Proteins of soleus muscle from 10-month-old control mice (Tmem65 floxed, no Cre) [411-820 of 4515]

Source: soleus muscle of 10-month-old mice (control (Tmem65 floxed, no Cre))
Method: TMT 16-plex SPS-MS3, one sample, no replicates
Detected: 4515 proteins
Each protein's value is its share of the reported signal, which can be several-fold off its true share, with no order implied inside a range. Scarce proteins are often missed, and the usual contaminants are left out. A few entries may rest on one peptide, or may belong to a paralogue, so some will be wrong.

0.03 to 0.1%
Ablim2
Acad9
Acss1
Actn4
Adh5
Adk
Adsl
Agpat3
Ahcy
Akr1a1
Ank3
Anxa4
Apoa4
Arpc2
Atic
Atp5mg
Atp5mj
Atp5pf
Atpsckmt
Bcat2
Bola3
Bzw2
Calu
Cap2
Capn1
Cast
Cav1
Cavin4
Cct2
Cct4
Cct7
Cdv3
Ces1c
Cilp2
Clu
Col4a1
Coro6
Cox7b
Cpa3
Csde1
Cyc1
Cycs
Ddx1
Diaph1
Dysf
Eif4g1
Fech
Fgg
Fkbp3
Fundc2
Fxr1
Gars1
Gart
Gfm1
Gmpr
Grb2
Grpel1
Gstm2
H1-0
Hibch
Hint1
Hint2
Hnrnpa2b1
Hnrnpm
Hsd17b4
Hsdl2
Hsp90aa1
Hspb8
Iars2
Jsrp1
Kars1
Kpnb1
Ktn1
Lama4
Letm1
Lmnb2
Lmod2
Lmod3
Lum
Map7d2
Mapk12
Mapt
Mccc1
Mcu
Mix23
Mmut
Mtco2
Myh14
Myo18a
Nampt
Naxe
Ndufa13
Ndufb5
Nid2
Nutf2
Opa1
Oplah
Pa2g4
Pafah1b1
Pdcd6ip
Pdpr
Pebp1
Pgd
Plg
Postn
Ppa1
Ppa2
Ppm1b
Ppp1r3a
Prdx2
Prdx3
Prep
Prkar2a
Psma4
Psma6
Psma7
Psmc3
Psmc5
Psmc6
Psmd14
Psmd2
Psmd3
Psme1
Pura
Qdpr
Rasal3
Reep5
Rnh1
Rpl12
Rpl23
Rpl23a
Rpl29
Rpl3
Rpl5
Rpl8
Rplp0
Rps10
Rps16
Rps2
Rps4x
Rpsa
Rsu1
Rtcb
RTRAF
Sbk2
Sdhc
Sepsecs
Serpinb6
Sh3bgr
Smpx
Sorbs1
Spp2
Spta1
Stim1
Suclg2
Tagln2
Tecr
Thop1
Tkt
Tmod4
Tomm70
Tpp2
Tpt1
Trim40
Tuba8
Txlnb
Txn
Txnrd1
Yars1
Ywhah
Ywhaz

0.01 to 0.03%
Aamdc
Acacb
Acad8
Acadsb
Acsf2
Adam22
Adprhl1
Alpk3
Apobec2
Apoh
Arhgdia
Asrgl1
Atad3a
Auh
Bag2
Bcap31
Bcl2l13
Blvrb
Bphl
Bsg
Bub1
Cacnb1
Capn2
Capn3
Caprin1
Cbr1
Cct3
Cct5
Cct6a
Cdc42
Cdk16
Ciapin1
Cluh
Cmbl
Col24a1
Col3a1
Comp
Coq3
Coq5
Coq6
Coq7
Cp
Crip1
Cse1l
Ctsb
Cttn
Cul5
Cyb5r3
Dag1
Dbt
Dctn2
Ddt
Ddx5
Dnaja3
Dnajb5
Dnajc11
Dnpep
Dpp3
Dpysl2
Dsp
Dst
Dtna
Dync1i2
Eea1
Ehbp1l1
Eif2s1
Eif3b
Eif3c
Eif3e
Eif4b
Elob
Ephx1
Epn2
Fam136a
Fasn
Flnb
Fus
Fyco1
G3bp2
Gdi1
Glod4
Glrx3
Gpt
Gstk1
Gstm5
Hagh
Hdgf
Hmga1
Hnrnpc
Hnrnpl
Hp1bp3
Hsd17b10
Hspa12b
Hspb3
Iars1
Ide
Ilk
Iscu
Itga7
Itgb1
Kif5b
Lap3
Lars1
Lasp1
Limch1
Lta4h
Lypla1
Lypla2
Maob
Map2k6
Matr3
Mavs
Mbp
Mccc2
Mcpt4
Micos13
Mlycd
Mpc1
Mpc2
Mpst
Mpz
Mrpl12
Mrpl37
Mt-Cyb
Mtarc2
Mtatp8
Mtx2
Myh7b
Mylk2
Myo1c
Myoz3
Ndufa3
Ndufb3
Ndufb6
Ndufb7
Ndufb8
Nebl
Nedd4
Nefm
Nit2
Nudc
Oat
Osbp2
Pc
Pccb
Pcmt1
Pcnt
Pdia4
Pdk2
Pdp1
Pgp
Phkb
Phyhd1
Plaa
Plpbp
Pls3
Pmpca
Ppfia3
Ppib
Ppif
Ppp1r7
Prkar1a
Pros1
Prune1
Psma3
Psmb5
Psmb7
Psmc4
Psmd11
Psmd12
Psmd4
Psmd6
Ptgr2
Qars1
Rab18
Rab7a
Rack1
Ran
Rars1
Rmdn1
Rpl10a
Rpl13
Rpl13a
Rpl19
Rpl27
Rpl28
Rpl32
Rpl35a
Rpl36a
Rplp2
Rpn1
Rps12
Rps13
Rps20
Rps23
Rps24
Rps6
Rps7
Rps9
S100a10
S100a6
Sar1b
Sbds
Scrn3
Sdr39u1
Sec23a
Septin9
Serpina6
Sfpq
Slc16a1
Slc25a5
Slc27a1
Slc38a5
Slc4a1
Slit2
Spryd4
Ssbp1
Strap
Sync
Syncrip
Tcp1
Tgfbi
Tmem38a
Tmod1
Tnnc1
Tnnc2
Tpm4
Trap1
Ubr4
Ubxn1
Uchl1
Uggt1
Uqcrh
Usp14
Usp5
Vwa5a
Wars1
Xpnpep1
Ybx3